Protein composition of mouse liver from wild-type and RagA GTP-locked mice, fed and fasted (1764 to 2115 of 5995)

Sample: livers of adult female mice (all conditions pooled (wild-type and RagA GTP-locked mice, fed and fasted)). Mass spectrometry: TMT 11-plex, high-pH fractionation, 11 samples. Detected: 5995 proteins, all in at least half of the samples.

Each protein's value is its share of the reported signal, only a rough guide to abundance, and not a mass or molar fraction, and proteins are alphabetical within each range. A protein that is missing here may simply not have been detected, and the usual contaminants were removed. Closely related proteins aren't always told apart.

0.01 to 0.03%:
ATP-binding cassette sub-family B member 10, mitochondrial (Abcb10); ATP-binding cassette sub-family B member 6 (Abcb6); ATP-binding cassette sub-family F member 2 (Abcf2); ATP-binding cassette sub-family F member 3 (Abcf3); BRISC complex subunit Abraxas 2 (Abraxas2); 2-amino-3-carboxymuconate-6-semialdehyde decarboxylase (Acmsd); Acyl-coenzyme A thioesterase 1 (Acot1); Tartrate-resistant acid phosphatase type 5 (Acp5); Long-chain-fatty-acid--CoA ligase 4 (Acsl4).
Alpha-adducin (Add1); Adenosine kinase (Adk); Mitochondrial inner membrane m-AAA protease component AFG3L1 (Afg3l1); Arf-GAP domain and FG repeat-containing protein 1 (Agfg1); Protein argonaute-2 (Ago2); Angiotensinogen (Agt); Protein ELYS (Ahctf1); Aminoacyl tRNA synthase complex-interacting multifunctional protein 1 (Aimp1); THO complex subunit 4 (Alyref).
E3 ubiquitin-protein ligase AMFR (Amfr); AP-2 complex subunit sigma (Ap2s1); AP-3 complex subunit mu-1 (Ap3m1); RNA helicase aquarius (Aqr); ADP-ribosylation factor 4 (Arf4); ADP-ribosylation factor GTPase-activating protein 1 (Arfgap1); Rho GTPase-activating protein 1 (Arhgap1); Rho GTPase-activating protein 17 (Arhgap17); Rho GDP-dissociation inhibitor 2 (Arhgdib).
Rho guanine nucleotide exchange factor 7 (Arhgef7); ADP-ribosylation factor-like protein 3 (Arl3); Armadillo repeat-containing protein 1 (Armc1); Actin-related protein 2/3 complex subunit 1B (Arpc1b); Tether containing UBX domain for GLUT4 (Aspscr1); Isoaspartyl peptidase/L-asparaginase (Asrgl1); Ubiquitin-like-conjugating enzyme ATG3 (Atg3); ATP synthase F(1) complex subunit delta, mitochondrial (Atp5f1d); ATP synthase mitochondrial F1 complex assembly factor 2 (Atpaf2).
Ataxin-2-like protein (Atxn2l); BRISC and BRCA1-A complex member 2 (Babam2); Bcl-2-associated transcription factor 1 (Bclaf1); Mitochondrial chaperone BCS1 (Bcs1l); Biotinidase (Btd); Calcium-binding protein 39-like (Cab39l); Caspase-6 (Casp6); Caveolae-associated protein 2 (Cavin2); Mitochondrial potassium channel (Ccdc51).
Coiled-coil domain-containing protein 6 (Ccdc6); Cell division control protein 42 homolog (Cdc42); Parafibromin (Cdc73); CDKN2A-interacting protein (Cdkn2aip); Anamorsin (Ciapin1); CDGSH iron-sulfur domain-containing protein 2 (Cisd2); Chloride channel CLIC-like protein 1 (Clcc1); Chloride intracellular channel protein 4 (Clic4); Clathrin light chain A (Clta).
Clathrin light chain B (Cltb); UMP-CMP kinase 2, mitochondrial (Cmpk2); 2',3'-cyclic-nucleotide 3'-phosphodiesterase (Cnp); Protein canopy homolog 2 (Cnpy2); Conserved oligomeric Golgi complex subunit 7 (Cog7); COP9 signalosome complex subunit 3 (Cops3); COP9 signalosome complex subunit 7a (Cops7a); Coatomer subunit zeta-1 (Copz1); Coronin-1A (Coro1a).
Coactosin-like protein (Cotl1); Cytochrome c oxidase subunit 6A1, mitochondrial (Cox6a1); C-reactive protein (Crp); Quinone oxidoreductase-like protein 2 (Cryzl2); Beta-catenin-like protein 1 (Ctnnbl1); Cullin-4A (Cul4a); Cullin-4B (Cul4b); Cytochrome P450 20A1 (Cyp20a1); Cytochrome P450 2A4 (Cyp2a4).
Cytochrome P450 2A5 (Cyp2a5); Cytochrome P450 2C54 (Cyp2c54); Cytochrome P450 3A16 (Cyp3a16); Cytochrome P450 4B1 (Cyp4b1); Small ribosomal subunit protein mS29 (Dap3); DDB1- and CUL4-associated factor 11 (Dcaf11); DENN domain-containing protein 4C (Dennd4c); DENN domain-containing protein 5B (Dennd5b); ATP-dependent RNA helicase DHX30 (Dhx30).
ATP-dependent DNA/RNA helicase DHX36 (Dhx36); Protein diaphanous homolog 2 (Diaph2); Exosome complex exonuclease RRP44 (Dis3); H/ACA ribonucleoprotein complex subunit DKC1 (Dkc1); Dystrophin (Dmd); DnaJ homolog subfamily B member 1 (Dnajb1); DnaJ homolog subfamily B member 12 (Dnajb12); DnaJ homolog subfamily C member 8 (Dnajc8); Protein DOP1B (Dop1b).
Developmentally-regulated GTP-binding protein 2 (Drg2); Desmocollin-2 (Dsc2); Nondiscriminating glutamyl-tRNA synthetase EARS2, mitochondrial (Ears2); Enoyl-CoA hydratase domain-containing protein 2, mitochondrial (Echdc2); Extracellular matrix protein 1 (Ecm1); EH domain-containing protein 4 (Ehd4); Interferon-induced, double-stranded RNA-activated protein kinase (Eif2ak2); Translation initiation factor eIF2B subunit alpha (Eif2b1); Translation initiation factor eIF2B subunit beta (Eif2b2).
Translation initiation factor eIF2B subunit epsilon (Eif2b5); Zinc phosphodiesterase ELAC protein 2 (Elac2); Elongin-B (Elob); ER membrane protein complex subunit 3 (Emc3); Endoplasmic reticulum membrane protein complex subunit 7 (Emc7); EMILIN-1 (Emilin1); Endonuclease G, mitochondrial (Endog); Enhancer of rudimentary homolog (Erh); Exocyst complex component 4 (Exoc4).
Exocyst complex component 7 (Exoc7); Exocyst complex component 8 (Exoc8); Fatty acid-binding protein, adipocyte (Fabp4); FAS-associated factor 1 (Faf1); Protein FAM114A2 (Fam114a2); FERM, ARHGEF and pleckstrin domain-containing protein 1 (Farp1); Phenylalanine--tRNA ligase, mitochondrial (Fars2); Adrenodoxin, mitochondrial (Fdx1); Peptidyl-prolyl cis-trans isomerase FKBP2 (Fkbp2).
Peptidyl-prolyl cis-trans isomerase FKBP8 (Fkbp8); Flotillin-2 (Flot2); Dimethylaniline monooxygenase [N-oxide-forming] 4 (Fmo4); Protein farnesyltransferase/geranylgeranyltransferase type-1 subunit alpha (Fnta); Far upstream element-binding protein 1 (Fubp1); Cyclin-G-associated kinase (Gak); Glycine amidinotransferase, mitochondrial (Gatm); Guanylate-binding protein 2 (Gbp2); GDP-L-fucose synthase (Gfus).
GRB10-interacting GYF protein 2 (Gigyf2); Beta-galactosidase (Glb1); Guanine nucleotide-binding protein subunit alpha-11 (Gna11); Guanine nucleotide-binding protein G(s) subunit alpha isoforms short (Gnas); Guanine nucleotide-binding protein-like 1 (Gnl1); Glucosamine-6-phosphate deaminase 1 (Gnpda1); Golgi integral membrane protein 4 (Golim4); Golgi reassembly-stacking protein 2 (Gorasp2); Glycerophosphocholine phosphodiesterase GPCPD1 (Gpcpd1).
G protein-regulated inducer of neurite outgrowth 3 (Gprin3); COP9 signalosome complex subunit 1 (Gps1); General transcription factor 3C polypeptide 1 (Gtf3c1); Guanylate kinase (Guk1); Glycogenin-1 (Gyg1); Histone deacetylase 1 (Hdac1); Histone deacetylase 2 (Hdac2); Beta-hexosaminidase subunit beta (Hexb); High mobility group protein B3 (Hmgb3).
Protein Hook homolog 1 (Hook1); 15-hydroxyprostaglandin dehydrogenase [NAD(+)] (Hpgd); 3-keto-steroid reductase/17-beta-hydroxysteroid dehydrogenase 7 (Hsd17b7); Huntingtin (Htt); Interferon regulatory factor 3 (Irf3); Ubiquitin-like protein ISG15 (Isg15); IST1 homolog (Ist1); E3 ubiquitin-protein ligase Itchy (Itch); Inter-alpha-trypsin inhibitor heavy chain H3 (Itih3).
Kinesin light chain 4 (Klc4); Importin subunit alpha-5 (Kpna1); Laminin subunit alpha-5 (Lama5); Laminin subunit beta-2 (Lamb2); Lysosome-associated membrane glycoprotein 1 (Lamp1); Delta(14)-sterol reductase LBR (Lbr); L-lactate dehydrogenase B chain (Ldhb); Phospholysine phosphohistidine inorganic pyrophosphate phosphatase (Lhpp); Lipase maturation factor 2 (Lmf2).
Phosphatidate phosphatase LPIN2 (Lpin2); Leucine-rich repeat-containing protein 57 (Lrrc57); Leucine-rich repeat-containing protein 59 (Lrrc59); Acyl-protein thioesterase 1 (Lypla1); Membrane-associated guanylate kinase, WW and PDZ domain-containing protein 3 (Magi3); Endoplasmic reticulum mannosyl-oligosaccharide 1,2-alpha-mannosidase (Man1b1); Microtubule-associated protein RP/EB family member 3 (Mapre3); LRP chaperone MESD (Mesd); Mitofusin-1 (Mfn1).
Monoglyceride lipase (Mgll); Protein MIX23 (Mix23); Corrinoid adenosyltransferase MMAB (Mmab); Neprilysin (Mme); Multiple PDZ domain protein (Mpdz); Large ribosomal subunit protein uL1m (Mrpl1); Large ribosomal subunit protein bL12m (Mrpl12); Large ribosomal subunit protein uL13m (Mrpl13); Large ribosomal subunit protein mL37 (Mrpl37).
Large ribosomal subunit protein mL41 (Mrpl41); Small ribosomal subunit protein uS15m (Mrps15); Small ribosomal subunit protein mS22 (Mrps22); Metastasis-associated protein MTA2 (Mta2); Translation initiation factor IF-2, mitochondrial (Mtif2); Myotrophin (Mtpn); Metaxin-2 (Mtx2); Diphosphomevalonate decarboxylase (Mvd); Myeloid-derived growth factor (Mydgf).
MYG1 exonuclease (Myg1); N-alpha-acetyltransferase 35, NatC auxiliary subunit (Naa35); N-alpha-acetyltransferase 50 (Naa50); Glutamine-dependent NAD(+) synthetase (Nadsyn1); N-acetylglutamate synthase, mitochondrial (Nags); N-acetyltransferase 8F1 (Nat8f1/Nat8b-ps); Nuclear receptor corepressor 1 (Ncor1); NADH dehydrogenase [ubiquinone] 1 alpha subcomplex subunit 6 (Ndufa6); NADH dehydrogenase [ubiquinone] iron-sulfur protein 8, mitochondrial (Ndufs8).
Ribosome quality control complex subunit NEMF (Nemf); Ephexin-1 (Ngef); NHL repeat-containing protein 2 (Nhlrc2); Protein NipSnap homolog 2 (Nipsnap2); Nischarin (Nisch); Nucleolar and coiled-body phosphoprotein 1 (Nolc1); 5'(3')-deoxyribonucleotidase, cytosolic type (Nt5c); NudC domain-containing protein 1 (Nudcd1); U8 snoRNA-decapping enzyme (Nudt16).
ADP-sugar pyrophosphatase (Nudt5); Nuclear RNA export factor 1 (Nxf1); Optineurin (Optn); Oxysterol-binding protein-related protein 9 (Osbpl9); Ubiquitin thioesterase otulin (Otulin); Oxidoreductase NAD-binding domain-containing protein 1 (Oxnad1); Oxidation resistance protein 1 (Oxr1); 3-oxoacyl-[acyl-carrier-protein] synthase, mitochondrial (Oxsm); Ig heavy chain V region AC38 205.12 (P06330).
Polyadenylate-binding protein 2 (Pabpn1); Protein kinase C and casein kinase II substrate protein 3 (Pacsin3); PEST proteolytic signal-containing nuclear protein (Pcnp); Peroxisomal membrane protein PEX13 (Pex13); Peroxisomal membrane protein PEX14 (Pex14); Peroxisomal ATPase PEX6 (Pex6); Protein-glucosylgalactosylhydroxylysine glucosidase (Pgghg); Pleckstrin homology-like domain family B member 2 (Phldb2); Polymeric immunoglobulin receptor (Pigr).
Phosphatidylinositol 4-phosphate 3-kinase C2 domain-containing subunit alpha (Pik3c2a); Phosphatidylinositol 3-kinase catalytic subunit type 3 (Pik3c3); Phosphoinositide 3-kinase regulatory subunit 4 (Pik3r4); Phosphatidylinositol 5-phosphate 4-kinase type-2 beta (Pip4k2b); Putative phospholipase B-like 2 (Plbd2); 1-phosphatidylinositol 4,5-bisphosphate phosphodiesterase beta-3 (Plcb3); 1-phosphatidylinositol 4,5-bisphosphate phosphodiesterase gamma-1 (Plcg1); Perilipin-5 (Plin5); Procollagen-lysine,2-oxoglutarate 5-dioxygenase 1 (Plod1).
Mitochondrial-processing peptidase subunit beta (Pmpcb); Phosphopantothenate--cysteine ligase (Ppcs); Liprin-beta-2 (Ppfibp2); Serine/threonine-protein phosphatase 6 regulatory subunit 1 (Ppp6r1); Palmitoyl-protein thioesterase 1 (Ppt1); Lysosomal Pro-X carboxypeptidase (Prcp); Thioredoxin-dependent peroxide reductase, mitochondrial (Prdx3); 5'-AMP-activated protein kinase catalytic subunit alpha-2 (Prkaa2); 5'-AMP-activated protein kinase subunit beta-1 (Prkab1).
cAMP-dependent protein kinase type I-alpha regulatory subunit (Prkar1a); Pre-mRNA-processing factor 19 (Prpf19); U4/U6 small nuclear ribonucleoprotein Prp3 (Prpf3); Phosphoribosyl pyrophosphate synthase-associated protein 2 (Prpsap2); Exopolyphosphatase PRUNE1 (Prune1); Proteasome activator complex subunit 3 (Psme3); Paraspeckle component 1 (Pspc1); Tyrosine-protein phosphatase non-receptor type 1 (Ptpn1); Tyrosine-protein phosphatase non-receptor type 23 (Ptpn23).
6-pyruvoyl tetrahydrobiopterin synthase (Pts); Ras-related protein Rab-17 (Rab17); Rab3 GTPase-activating protein catalytic subunit (Rab3gap1); Ras-related protein Rab-5A (Rab5a); Ras-related protein Rab-5B (Rab5b); Ras-related C3 botulinum toxin substrate 1 (Rac1); Retinol dehydrogenase 11 (Rdh11); Mitochondrial Rho GTPase 1 (Rhot1); Large ribosomal subunit protein eL20 (Rpl18a).
Large ribosomal subunit protein uL24 (Rpl26); Large ribosomal subunit protein eL29 (Rpl29); Large ribosomal subunit protein eL32 (Rpl32); Large ribosomal subunit protein eL43 (Rpl37a); Small ribosomal subunit protein uS9 (Rps16); Small ribosomal subunit protein uS10 (Rps20); Small ribosomal subunit protein eS21 (Rps21); Ribosomal protein S6 kinase alpha-1 (Rps6ka1); NAD(P)H oxidoreductase RTN4IP1, mitochondrial (Rtn4ip1).
Spliceosome associated factor 3, U4/U6 recycling protein (Sart3); Ribosome maturation protein SBDS (Sbds); Secretory carrier-associated membrane protein 3 (Scamp3); N-terminal kinase-like protein (Scyl1); Protein SEC13 homolog (Sec13); Protein transport protein Sec61 subunit alpha isoform 1 (Sec61a1); Septin-10 (Septin10); Alpha-1-antitrypsin 1-3 (Serpina1c); Serine protease inhibitor A3M (Serpina3m).
Serine protease inhibitor A3N (Serpina3n); Heparin cofactor 2 (Serpind1); Serpin H1 (Serpinh1); Small glutamine-rich tetratricopeptide repeat-containing protein alpha (Sgta); Solute carrier family 12 member 7 (Slc12a7); Acetyl-coenzyme A transporter 1 (Slc33a1); WD40 repeat-containing protein SMU1 (Smu1); Synaptosomal-associated protein 23 (Snap23); U5 small nuclear ribonucleoprotein 40 kDa protein (Snrnp40).
Small nuclear ribonucleoprotein Sm D2 (Snrpd2); Sorting nexin-3 (Snx3); Sorting nexin-4 (Snx4); Sterol O-acyltransferase 2 (Soat2); Vinexin (Sorbs3); FACT complex subunit SSRP1 (Ssrp1); StAR-related lipid transfer protein 5 (Stard5); Metalloreductase STEAP4 (Steap4); Stomatin (Stom).
Dolichyl-diphosphooligosaccharide--protein glycosyltransferase subunit STT3B (Stt3b); Syntaxin-18 (Stx18); Syntaxin-binding protein 3 (Stxbp3); Activated RNA polymerase II transcriptional coactivator p15 (Sub1); Sulfotransferase 1C2 (Sult1c2); Surfeit locus protein 4 (Surf4); Threonine--tRNA ligase, mitochondrial (Tars2); Transcription elongation factor A protein 1 (Tcea1); Very-long-chain enoyl-CoA reductase (Tecr).
tRNA (guanine(6)-N(2))-methyltransferase THUMP3 (Thumpd3); Nucleolysin TIAR (Tial1); Mitochondrial import inner membrane translocase subunit Tim10 (Timm10); Mitochondrial import inner membrane translocase subunit Tim13 (Timm13); Tubulointerstitial nephritis antigen-like (Tinagl1); Transmembrane 9 superfamily member 2 (Tm9sf2); Transmembrane 9 superfamily member 3 (Tm9sf3); Cell cycle control protein 50A (Tmem30a); Trimethyllysine dioxygenase, mitochondrial (Tmlhe).
Lamina-associated polypeptide 2, isoforms alpha/zeta (Tmpo); Protein O-mannosyl-transferase TMTC3 (Tmtc3); Tenascin (Tnc); Trinucleotide repeat-containing gene 6B protein (Tnrc6b); Torsin-1A-interacting protein 2 (Tor1aip2); Tubulin polymerization-promoting protein (Tppp); Transformer-2 protein homolog beta (Tra2b); Trafficking protein particle complex subunit 12 (Trappc12); Tumor susceptibility gene 101 protein (Tsg101).
Tetratricopeptide repeat protein 36 (Ttc36); Tetratricopeptide repeat protein 39C (Ttc39c); Tetratricopeptide repeat protein 7A (Ttc7a); Tubulin beta-2A chain (Tubb2a/Tubb2b); Tubulin gamma-1 chain (Tubg1/Tubg2); Terminal uridylyltransferase 7 (Tut7); Thioredoxin (Txn); UDP-N-acetylhexosamine pyrophosphorylase-like protein 1 (Uap1l1); Ubiquitin-like modifier-activating enzyme 5 (Uba5).
(E3-independent) E2 ubiquitin-conjugating enzyme UBE2O (Ube2o); UBX domain-containing protein 1 (Ubxn1); Ufm1-specific protease 2 (Ufsp2); Protein unc-45 homolog A (Unc45a); Vesicle transport protein USE1 (Use1); Ubiquitin carboxyl-terminal hydrolase 10 (Usp10); Protein VAC14 homolog (Vac14); Vacuolar protein sorting-associated protein 16 homolog (Vps16); Vacuolar protein sorting-associated protein 26B (Vps26b).
Vacuolar protein sorting-associated protein 29 (Vps29); Vacuolar protein sorting-associated protein 45 (Vps45); WD repeat domain phosphoinositide-interacting protein 2 (Wipi2); Exportin-5 (Xpo5); Exportin-T (Xpot); YTH domain-containing family protein 3 (Ythdf3); Zinc finger CCCH domain-containing protein 14 (Zc3h14); Zinc finger FYVE domain-containing protein 1 (Zfyve1); NFX1-type zinc finger-containing protein 1 (Znfx1).
Zyxin (Zyx).